**Proteome of human normal colon mucosa adjacent to colorectal adenocarcinoma (rows 1–378 of 4922)**

Colon mucosa was collected during surgery from patients with colon adenocarcinoma, about 5 cm away from the tumour, and frozen within half an hour. The tissue was ground, lysed in urea, digested with trypsin and measured by label-free mass spectrometry. It served as the non-cancerous reference for a study of protein ubiquitination in colorectal cancer.

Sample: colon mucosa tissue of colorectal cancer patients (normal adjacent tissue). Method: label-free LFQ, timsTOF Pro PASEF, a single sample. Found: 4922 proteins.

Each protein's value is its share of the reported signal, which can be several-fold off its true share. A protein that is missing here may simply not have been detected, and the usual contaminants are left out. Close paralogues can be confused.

Rank	Gene	Name	Share (ppm)
1	ALB	Albumin	68000
2	ACTG1	Actin, cytoplasmic 2	18000
3	HBB	Hemoglobin subunit beta	17000
4	FCGBP	IgGFc-binding protein	16000
5	FLNA	Filamin-A	11000
6	MYH11	Myosin-11	9800
7	HBA1	Hemoglobin subunit alpha	9400
8	KRT8	Keratin, type II cytoskeletal 8	9400
9	VIM	Vimentin	9300
10	COL6A3	Collagen alpha-3(VI) chain	9100
11	IGHG1	Immunoglobulin gamma-1 heavy chain	9100
12	MUC2	Mucin-2	8700
13	HSP90B1	Endoplasmin	6500
14	TF	Serotransferrin	6400
15	MYH9	Myosin-9	6200
16	ACTA2	Actin, aortic smooth muscle	6200
17	FBN1	Fibrillin-1	6200
18	ANXA2/ANXA2P2	Annexin A2	6000
19	KRT19	Keratin, type I cytoskeletal 19	5700
20	HSPA5	Endoplasmic reticulum chaperone BiP	5200
21	TUBA1B	Tubulin alpha-1B chain	5000
22	H4C1	Histone H4	5000
23	P0DOX7	Immunoglobulin kappa light chain	5000
24	SERPINA1	Alpha-1-antitrypsin	4900
25	ACTN4	Alpha-actinin-4	4600
26	TUBB4B	Tubulin beta-4B chain	4600
27	COL6A1	Collagen alpha-1(VI) chain	4500
28	AHNAK	Neuroblast differentiation-associated protein AHNAK	4400
29	ATP5F1B	ATP synthase F(1) complex subunit beta, mitochondrial	4300
30	CLCA1	Calcium-activated chloride channel regulator 1	4300
31	COL14A1	Collagen alpha-1(XIV) chain	4200
32	EEF1A1/EEF1A1P5	Elongation factor 1-alpha 1	4000
33	GAPDH	Glyceraldehyde-3-phosphate dehydrogenase	4000
34	PLEC	Plectin	3900
35	IGLC3/IGLC2/IGLC6	Immunoglobulin lambda constant 3	3900
36	HSP90AB1	Heat shock protein HSP 90-beta	3800
37	LMNA	Prelamin-A/C	3700
38	PGK1	Phosphoglycerate kinase 1	3600
39	CLTC	Clathrin heavy chain 1	3600
40	AGR2	Anterior gradient protein 2 homolog	3500
41	IGHA1	Immunoglobulin heavy constant alpha 1	3500
42	HSPA8	Heat shock cognate 71 kDa protein	3400
43	ALDOA	Fructose-bisphosphate aldolase A	3400
44	PKM	Pyruvate kinase PKM	3400
45	SELENBP1	Methanethiol oxidase	3300
46	H2AC14/H2AC12/H2AJ/…	Histone H2A type 1-J	3300
47	SPTAN1	Spectrin alpha chain, non-erythrocytic 1	3200
48	COL6A2	Collagen alpha-2(VI) chain	3200
49	TPI1	Triosephosphate isomerase	3100
50	LGALS4	Galectin-4	3100
51	SPTBN1	Spectrin beta chain, non-erythrocytic 1	3100
52	TAGLN	Transgelin	3000
53	C3	Complement C3	3000
54	APOA1	Apolipoprotein A-I	3000
55	CA1	Carbonic anhydrase 1	3000
56	HP	Haptoglobin	3000
57	CKB	Creatine kinase B-type	3000
58	PDIA3	Protein disulfide-isomerase A3	3000
59	ATP1A1	Sodium/potassium-transporting ATPase subunit alpha-1	2800
60	TLN1	Talin-1	2800
61	H2BC26/H2BC21/H2BC3/…	Histone H2B type 3-B	2700
62	EEF2	Elongation factor 2	2700
63	YWHAE	14-3-3 protein epsilon	2700
64	CFL1	Cofilin-1	2700
65	IGHG2	Immunoglobulin heavy constant gamma 2	2600
66	IQGAP1	Ras GTPase-activating-like protein IQGAP1	2600
67	PPIA	Peptidyl-prolyl cis-trans isomerase A	2600
68	CALR	Calreticulin	2600
69	HSPD1	60 kDa heat shock protein, mitochondrial	2600
70	FLNB	Filamin-B	2500
71	P4HB	Protein disulfide-isomerase	2500
72	KRT18	Keratin, type I cytoskeletal 18	2500
73	FABP1	Fatty acid-binding protein, liver	2400
74	PFN1	Profilin-1	2400
75	ATP5F1A	ATP synthase F(1) complex subunit alpha, mitochondrial	2300
76	MVP	Major vault protein	2300
77	HSPG2	Basement membrane-specific heparan sulfate proteoglycan core protein	2300
78	TXNDC5	Thioredoxin domain-containing protein 5	2200
79	DYNC1H1	Cytoplasmic dynein 1 heavy chain 1	2200
80	ENO1	Alpha-enolase	2200
81	GSN	Gelsolin	2200
82	VCL	Vinculin	2200
83	A2M	Alpha-2-macroglobulin	2100
84	PDIA4	Protein disulfide-isomerase A4	2100
85	HSP90AA1	Heat shock protein HSP 90-alpha	2100
86	PIGR	Polymeric immunoglobulin receptor	2000
87	MDH2	Malate dehydrogenase, mitochondrial	2000
88	MYL6	Myosin light polypeptide 6	2000
89	DES	Desmin	2000
90	ANXA6	Annexin A6	1900
91	HSPA1B/HSPA1A	Heat shock 70 kDa protein 1B	1900
92	ADH1B	All-trans-retinol dehydrogenase [NAD(+)] ADH1B	1900
93	HNRNPA2B1	Heterogeneous nuclear ribonucleoproteins A2/B1	1900
94	FGG	Fibrinogen gamma chain	1900
95	FGB	Fibrinogen beta chain	1900
96	TPSB2/TPSAB1	Tryptase beta-2	1800
97	LGALS1	Galectin-1	1800
98	RRBP1	Ribosome-binding protein 1	1800
99	POSTN	Periostin	1800
100	P0DOX2	Immunoglobulin alpha-2 heavy chain	1800
101	ACO2	Aconitate hydratase, mitochondrial	1700
102	LGALS3	Galectin-3	1700
103	RPS27A/UBA52/UBB/…	Ubiquitin-ribosomal protein eS31 fusion protein	1700
104	ANXA5	Annexin A5	1700
105	YWHAZ	14-3-3 protein zeta/delta	1700
106	SLC25A5	ADP/ATP translocase 2	1700
107	SQOR	Sulfide:quinone oxidoreductase, mitochondrial	1600
108	KRT20	Keratin, type I cytoskeletal 20	1600
109	HMGCS2	Hydroxymethylglutaryl-CoA synthase, mitochondrial	1600
110	CA2	Carbonic anhydrase 2	1600
111	GDI2	Rab GDP dissociation inhibitor beta	1600
112	MYH14	Myosin-14	1500
113	TPM4	Tropomyosin alpha-4 chain	1500
114	RPN1	Dolichyl-diphosphooligosaccharide--protein glycosyltransferase subunit 1	1500
115	CAP1	Adenylyl cyclase-associated protein 1	1500
116	VCP	Transitional endoplasmic reticulum ATPase	1500
117	HSPE1	10 kDa heat shock protein, mitochondrial	1500
118	IDH2	Isocitrate dehydrogenase [NADP], mitochondrial	1500
119	HNRNPK	Heterogeneous nuclear ribonucleoprotein K	1400
120	HPX	Hemopexin	1400
121	LCP1	Plastin-2	1400
122	LDHA	L-lactate dehydrogenase A chain	1400
123	IGHM	Immunoglobulin heavy constant mu	1400
124	PRDX5	Peroxiredoxin-5, mitochondrial	1400
125	ACTN1	Alpha-actinin-1	1300
126	HSPB1	Heat shock protein beta-1	1300
127	HSPA9	Stress-70 protein, mitochondrial	1300
128	PDIA6	Protein disulfide-isomerase A6	1300
129	CTSD	Cathepsin D	1300
130	GSTP1	Glutathione S-transferase P	1300
131	WDR1	WD repeat-containing protein 1	1300
132	PRKDC	DNA-dependent protein kinase catalytic subunit	1300
133	PPIB	Peptidyl-prolyl cis-trans isomerase B	1300
134	MSN	Moesin	1300
135	FGA	Fibrinogen alpha chain	1300
136	GANAB	Neutral alpha-glucosidase AB	1300
137	PEBP1	Phosphatidylethanolamine-binding protein 1	1300
138	UBA1	Ubiquitin-like modifier-activating enzyme 1	1200
139	ANXA1	Annexin A1	1200
140	TXN	Thioredoxin	1200
141	CANX	Calnexin	1200
142	CDH17	Cadherin-17	1200
143	MAOA	Amine oxidase [flavin-containing] A	1200
144	CHGA	Chromogranin-A	1200
145	CSRP1	Cysteine and glycine-rich protein 1	1200
146	FN1	Fibronectin	1200
147	LRPPRC	Leucine-rich PPR motif-containing protein, mitochondrial	1200
148	H3C15/H3-4/H3-3A/…	Histone H3.2	1200
149	GFPT1	Glutamine--fructose-6-phosphate aminotransferase [isomerizing] 1	1200
150	LUM	Lumican	1200
151	PRDX6	Peroxiredoxin-6	1100
152	TUFM	Elongation factor Tu, mitochondrial	1100
153	COPA	Coatomer subunit alpha	1100
154	GC	Vitamin D-binding protein	1100
155	NME2	Nucleoside diphosphate kinase B	1100
156	FAHD1	Oxaloacetate tautomerase FAHD1, mitochondrial	1100
157	VIL1	Villin-1	1100
158	TKT	Transketolase	1100
159	CALM3/CALM2/CALM1	Calmodulin-3	1100
160	CKAP4	Cytoskeleton-associated protein 4	1000
161	GPI	Glucose-6-phosphate isomerase	1000
162	UQCRC2	Cytochrome b-c1 complex subunit 2, mitochondrial	1000
163	CTNNA1	Catenin alpha-1	1000
164	ANXA4	Annexin A4	1000
165	RPS3	Small ribosomal subunit protein uS3	1000
166	IDH1	Isocitrate dehydrogenase [NADP] cytoplasmic	1000
167	MDH1	Malate dehydrogenase, cytoplasmic	1000
168	ARHGDIA	Rho GDP-dissociation inhibitor 1	990
169	JCHAIN	Immunoglobulin J chain	990
170	PSME1	Proteasome activator complex subunit 1	990
171	EMILIN1	EMILIN-1	980
172	PRDX1	Peroxiredoxin-1	970
173	PCBP1	Poly(rC)-binding protein 1	970
174	XRCC6	X-ray repair cross-complementing protein 6	950
175	HYOU1	Hypoxia up-regulated protein 1	940
176	ALDH1A1	Aldehyde dehydrogenase 1A1	930
177	LDHB	L-lactate dehydrogenase B chain	930
178	CP	Ceruloplasmin	930
179	CLIC1	Chloride intracellular channel protein 1	930
180	UGDH	UDP-glucose 6-dehydrogenase	920
181	NANS	N-acetylneuraminate-9-phosphate synthase	920
182	APOB	Apolipoprotein B-100	910
183	HNRNPU	Heterogeneous nuclear ribonucleoprotein U	900
184	GLUD1/GLUD2	Glutamate dehydrogenase 1, mitochondrial	890
185	TST	Thiosulfate sulfurtransferase	880
186	SERPINB1	Leukocyte elastase inhibitor	880
187	C4A	Complement C4-A	880
188	ACADVL	Very long-chain specific acyl-CoA dehydrogenase, mitochondrial	870
189	CCT8	T-complex protein 1 subunit theta	860
190	DSP	Desmoplakin	860
191	PGAM1	Phosphoglycerate mutase 1	860
192	RPSA	Small ribosomal subunit protein uS2	840
193	AOC3	Amine oxidase [copper-containing] 3	830
194	LMNB1	Lamin-B1	830
195	HADHA	Trifunctional enzyme subunit alpha, mitochondrial	830
196	MZB1	Marginal zone B- and B1-cell-specific protein	820
197	FHL1	Four and a half LIM domains protein 1	810
198	ACTR3	Actin-related protein 3	810
199	RPN2	Dolichyl-diphosphooligosaccharide--protein glycosyltransferase subunit 2	810
200	COPG1	Coatomer subunit gamma-1	810
201	ETHE1	Persulfide dioxygenase ETHE1, mitochondrial	810
202	RACK1	Small ribosomal subunit protein RACK1	800
203	MYL9	Myosin regulatory light polypeptide 9	800
204	ZG16	Zymogen granule membrane protein 16	800
205	PDCD6IP	Programmed cell death 6-interacting protein	790
206	VDAC1	Non-selective voltage-gated ion channel VDAC1	790
207	COX4I1	Cytochrome c oxidase subunit 4 isoform 1, mitochondrial	790
208	GPA33	Cell surface A33 antigen	780
209	RPLP0/RPLP0P6	Large ribosomal subunit protein uL10	780
210	AKR1A1	Aldo-keto reductase family 1 member A1	770
211	TPM1	Tropomyosin alpha-1 chain	760
212	CSTB	Cystatin-B	760
213	EEF1G	Elongation factor 1-gamma	750
214	COPB1	Coatomer subunit beta	750
215	PPA1	Inorganic pyrophosphatase	750
216	H2BC13/H2BC14/H2BC15/…	Histone H2B type 1-L	750
217	GNAI2	Guanine nucleotide-binding protein G(i) subunit alpha-2	750
218	RAN	GTP-binding nuclear protein Ran	740
219	RPS4X	Small ribosomal subunit protein eS4, X isoform	740
220	SUCLG2	Succinate--CoA ligase [GDP-forming] subunit beta, mitochondrial	740
221	TAGLN2	Transgelin-2	740
222	UQCRC1	Cytochrome b-c1 complex subunit 1, mitochondrial	730
223	CAT	Catalase	730
224	EPCAM	Epithelial cell adhesion molecule	730
225	FLNC	Filamin-C	730
226	MIF	Macrophage migration inhibitory factor	720
227	ALDH2	Aldehyde dehydrogenase, mitochondrial	720
228	PYGB	Glycogen phosphorylase, brain form	720
229	TGFBI	Transforming growth factor-beta-induced protein ig-h3	720
230	HNRNPA1/HNRNPA1L2	Heterogeneous nuclear ribonucleoprotein A1	710
231	NDUFS1	NADH-ubiquinone oxidoreductase 75 kDa subunit, mitochondrial	710
232	EIF4A1	Eukaryotic initiation factor 4A-I	710
233	HNRNPA3	Heterogeneous nuclear ribonucleoprotein A3	700
234	NCL	Nucleolin	700
235	IMMT	MICOS complex subunit MIC60	700
236	ETFA	Electron transfer flavoprotein subunit alpha, mitochondrial	690
237	YWHAB	14-3-3 protein beta/alpha	690
238	LAP3	Cytosol aminopeptidase	690
239	PRDX3	Thioredoxin-dependent peroxide reductase, mitochondrial	690
240	PHB1	Prohibitin 1	690
241	ANXA11	Annexin A11	690
242	UGP2	UTP--glucose-1-phosphate uridylyltransferase	690
243	ITLN1	Intelectin-1	690
244	RPL5	Large ribosomal subunit protein uL18	680
245	HBD	Hemoglobin subunit delta	680
246	RPS12	Small ribosomal subunit protein eS12	680
247	DPYSL2	Dihydropyrimidinase-related protein 2	670
248	CAPN1	Calpain-1 catalytic subunit	670
249	CBR1	Carbonyl reductase [NADPH] 1	670
250	ADH5	Alcohol dehydrogenase class-3	660
251	RNH1	Ribonuclease inhibitor	660
252	ACAA2	3-ketoacyl-CoA thiolase, mitochondrial	660
253	GMDS	GDP-mannose 4,6 dehydratase	660
254	GOT2	Aspartate aminotransferase, mitochondrial	650
255	RAB1B	Ras-related protein Rab-1B	650
256	PRKCSH	Glucosidase 2 subunit beta	650
257	LPP	Lipoma-preferred partner	640
258	EPX	Eosinophil peroxidase	640
259	FABP5	Fatty acid-binding protein 5	640
260	ATP5PO	ATP synthase peripheral stalk subunit OSCP, mitochondrial	640
261	SERPINC1	Antithrombin-III	640
262	OGDH	2-oxoglutarate dehydrogenase complex component E1	630
263	MYO1D	Unconventional myosin-Id	630
264	CNDP2	Cytosolic non-specific dipeptidase	630
265	CCT3	T-complex protein 1 subunit gamma	630
266	DHX9	ATP-dependent RNA helicase A	620
267	DDOST	Dolichyl-diphosphooligosaccharide--protein glycosyltransferase 48 kDa subunit	620
268	SDHA	Succinate dehydrogenase [ubiquinone] flavoprotein subunit, mitochondrial	620
269	XRCC5	X-ray repair cross-complementing protein 5	620
270	SND1	Staphylococcal nuclease domain-containing protein 1	620
271	RPL12	Large ribosomal subunit protein uL11	620
272	CAVIN1	Caveolae-associated protein 1	610
273	JUP	Junction plakoglobin	610
274	AGR3	Anterior gradient protein 3	610
275	F13A1	Coagulation factor XIII A chain	610
276	CTNND1	Catenin delta-1	600
277	SAMHD1	Deoxynucleoside triphosphate triphosphohydrolase SAMHD1	600
278	ATP2A2	Sarcoplasmic/endoplasmic reticulum calcium ATPase 2	600
279	AHCY	Adenosylhomocysteinase	600
280	HNRNPH1	Heterogeneous nuclear ribonucleoprotein H	600
281	PDLIM1	PDZ and LIM domain protein 1	600
282	ATP5F1C	ATP synthase F(1) complex subunit gamma, mitochondrial	590
283	CALD1	Caldesmon	590
284	RPLP2	Large ribosomal subunit protein P2	590
285	ETFB	Electron transfer flavoprotein subunit beta	590
286	MYLK	Myosin light chain kinase, smooth muscle	590
287	FASN	Fatty acid synthase	590
288	YWHAQ	14-3-3 protein theta	590
289	DDX17	Probable ATP-dependent RNA helicase DDX17	590
290	ITGB1	Integrin beta-1	590
291	COPB2	Coatomer subunit beta'	590
292	IGLL5/IGLC1	Immunoglobulin lambda-1 light chain	590
293	CTSB	Cathepsin B	580
294	SERPINA3	Alpha-1-antichymotrypsin	580
295	VDAC2	Non-selective voltage-gated ion channel VDAC2	580
296	SLC25A3	Solute carrier family 25 member 3	580
297	TUBB	Tubulin beta chain	580
298	NPM1	Nucleophosmin	580
299	HNRNPL	Heterogeneous nuclear ribonucleoprotein L	570
300	SOD1	Superoxide dismutase [Cu-Zn]	570
301	PDXDC1	Pyridoxal-dependent decarboxylase domain-containing protein 1	570
302	PGM1	Phosphoglucomutase-1	560
303	CAPZB	F-actin-capping protein subunit beta	560
304	ARPC2	Actin-related protein 2/3 complex subunit 2	560
305	FH	Fumarate hydratase, mitochondrial	560
306	PRELP	Prolargin	560
307	NUMA1	Nuclear mitotic apparatus protein 1	560
308	KPNB1	Importin subunit beta-1	560
309	ARCN1	Coatomer subunit delta	560
310	PHB2	Prohibitin-2	550
311	HSD17B10	3-hydroxyacyl-CoA dehydrogenase type-2	550
312	DSTN	Destrin	550
313	RAB7A	Ras-related protein Rab-7a	550
314	ATP1B1	Sodium/potassium-transporting ATPase subunit beta-1	540
315	HNRNPM	Heterogeneous nuclear ribonucleoprotein M	540
316	S100A10	Protein S100-A10	540
317	PRDX4	Peroxiredoxin-4	540
318	IQGAP2	Ras GTPase-activating-like protein IQGAP2	540
319	CAPZA1	F-actin-capping protein subunit alpha-1	540
320	LMAN1	Protein ERGIC-53	540
321	ERP44	Endoplasmic reticulum resident protein 44	530
322	EIF5A/EIF5A2/EIF5AL1	Eukaryotic translation initiation factor 5A-1	530
323	ERP29	Endoplasmic reticulum resident protein 29	530
324	RPL6	Large ribosomal subunit protein eL6	530
325	EPRS1	Bifunctional glutamate/proline--tRNA ligase	530
326	CAPZA2	F-actin-capping protein subunit alpha-2	530
327	LAMC1	Laminin subunit gamma-1	530
328	RAB11B/RAB11A	Ras-related protein Rab-11B	530
329	SET/SETSIP	Protein SET	520
330	AHSG	Alpha-2-HS-glycoprotein	520
331	ACTR2	Actin-related protein 2	520
332	CFH	Complement factor H	520
333	HNRNPR	Heterogeneous nuclear ribonucleoprotein R	520
334	ILF3	Interleukin enhancer-binding factor 3	520
335	CAND1	Cullin-associated NEDD8-dissociated protein 1	520
336	HDLBP	Vigilin	510
337	GNB2	Guanine nucleotide-binding protein G(I)/G(S)/G(T) subunit beta-2	510
338	APOH	Beta-2-glycoprotein 1	510
339	EPPK1	Epiplakin	510
340	DDT/DDTL	D-dopachrome decarboxylase	500
341	TALDO1	Transaldolase	500
342	PA2G4	Proliferation-associated protein 2G4	500
343	HSPA4	Heat shock 70 kDa protein 4	500
344	NONO	Non-POU domain-containing octamer-binding protein	500
345	DDX39B	Spliceosome RNA helicase DDX39B	490
346	SFPQ	Splicing factor, proline- and glutamine-rich	490
347	SRI	Sorcin	490
348	RARS1	Arginine--tRNA ligase, cytoplasmic	490
349	CYB5R3	NADH-cytochrome b5 reductase 3	490
350	EEF1D	Elongation factor 1-delta	480
351	BLVRB	Flavin reductase (NADPH)	480
352	RPS8	Small ribosomal subunit protein eS8	480
353	EPB41L2	Band 4.1-like protein 2	480
354	HSD17B4	Peroxisomal multifunctional enzyme type 2	480
355	MYO1C	Unconventional myosin-Ic	480
356	CTNNB1	Catenin beta-1	470
357	RPL18	Large ribosomal subunit protein eL18	470
358	CCT7	T-complex protein 1 subunit eta	470
359	DNM2	Dynamin-2	470
360	CMPK1	UMP-CMP kinase	470
361	NPEPPS	Puromycin-sensitive aminopeptidase	470
362	USO1	General vesicular transport factor p115	470
363	PPP1CB	Serine/threonine-protein phosphatase PP1-beta catalytic subunit	470
364	RAB2A	Ras-related protein Rab-2A	470
365	MTHFD1	C-1-tetrahydrofolate synthase, cytoplasmic	460
366	C1QBP	Complement component 1 Q subcomponent-binding protein, mitochondrial	460
367	CES2	Cocaine esterase	460
368	NNT	NAD(P) transhydrogenase, mitochondrial	460
369	ATP5F1D	ATP synthase F(1) complex subunit delta, mitochondrial	460
370	RPS16	Small ribosomal subunit protein uS9	460
371	DLD	Dihydrolipoyl dehydrogenase, mitochondrial	460
372	CPT1A	Carnitine O-palmitoyltransferase 1, liver isoform	450
373	CCT2	T-complex protein 1 subunit beta	450
374	WARS1	Tryptophan--tRNA ligase, cytoplasmic	450
375	SEPTIN7	Septin-7	450
376	HMGB1/HMGB1P1	High mobility group protein B1	450
377	VPS35	Vacuolar protein sorting-associated protein 35	450
378	LTA4H	Leukotriene A-4 hydrolase	450

Secretory proteins of goblet cells rank high, including IgGFc-binding protein (FCGBP), mucin-2, CLCA1 and AGR2, alongside the intestinal epithelial keratins 8 and 19 and galectin-4. Smooth muscle myosin and actin (MYH11, ACTA2) indicate smooth muscle, from the muscularis mucosae or possibly deeper layers. Albumin, haemoglobin and immunoglobulins reflect blood and plasma held in the tissue, and tissue next to a tumour may not be fully normal.